**Caenorhabditis elegans Ferritin (ftn-1) [O16453]**

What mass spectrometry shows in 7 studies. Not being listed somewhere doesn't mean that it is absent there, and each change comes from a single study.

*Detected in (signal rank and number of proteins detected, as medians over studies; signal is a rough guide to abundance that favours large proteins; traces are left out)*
- whole organism [#760 of 4400 (2 studies, 230 to 1300)]
- dauer larva [#670 of 3100 (1 study)]

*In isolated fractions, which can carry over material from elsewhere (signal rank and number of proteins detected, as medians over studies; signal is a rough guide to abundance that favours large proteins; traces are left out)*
- whole-animal lysate, soluble fraction [#220 of 4000 (1 study)]

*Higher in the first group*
- day 6 vs day 0, wild type [insoluble protein aggregates from Caenorhabditis elegans]: 24x (n=3)
- added Sip1 vs no added chaperone [soluble fraction of lysate from non-synchronized hsp-17 deletion Caenorhabditis elegans heated at 37 °C]: 2x (n=4)
- day 15 vs day 1 of adulthood, wild type [whole adult C. elegans worms]: quantified only in WT day 15 (n=4)
- adult day 12 vs adult day 2, both control RNAi [whole adult Caenorhabditis elegans worms fed E. coli HT115]: 33x (n=5)
- rpn-6 RNAi vs empty vector RNAi [whole day 5 adult Caenorhabditis elegans worms]: 2.8x (n=3)

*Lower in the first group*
- L3 larvae (exiting dauer) vs dauer larvae [whole daf-2(e1370) mutant Caenorhabditis elegans larvae]: quantified only in dauer (n=3)
- added Sip1 vs no added chaperone [insoluble fraction of lysate from non-synchronized hsp-17 deletion Caenorhabditis elegans heated at 37 °C]: 1.6x (n=4)
- vhl-1(ok161) mutant vs wild type [young adult Caenorhabditis elegans worms]: quantified only in wild type (n=3)